Macaca mulatta CAMK4 (Calcium/calmodulin-dependent protein kinase type IV)

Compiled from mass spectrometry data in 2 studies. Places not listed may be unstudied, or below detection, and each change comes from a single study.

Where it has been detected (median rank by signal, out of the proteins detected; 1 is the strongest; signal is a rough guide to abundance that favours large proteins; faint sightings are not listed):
* hippocampus | rank 1200 of 5800 (1 study)
* thymus | rank 1400 of 6800 (1 study)
* supramarginal gyrus | rank 1400 of 6200 (1 study)
* superior temporal gyrus | rank 1500 of 6000 (1 study)
* entorhinal cortex | rank 850 of 1300 (1 study)
* hypothalamus | rank 2700 of 6100 (1 study)